## PLEOSDRAFT_1058132 (Peptidase A1 domain-containing protein), Pleurotus ostreatus

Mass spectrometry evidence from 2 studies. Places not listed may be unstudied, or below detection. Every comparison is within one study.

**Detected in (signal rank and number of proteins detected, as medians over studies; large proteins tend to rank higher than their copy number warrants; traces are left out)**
  cultured cells [#2000 of 3500 (2 studies, 1700 to 2200)]

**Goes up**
  Pleurotus ostreatus mycelium grown in submerged culture; xylose only vs glucose only as carbon source: 3.1× (n=2)
  Pleurotus ostreatus mycelium grown in submerged culture; 30% glucose/70% xylose vs glucose only as carbon source: 1.6× (n=2)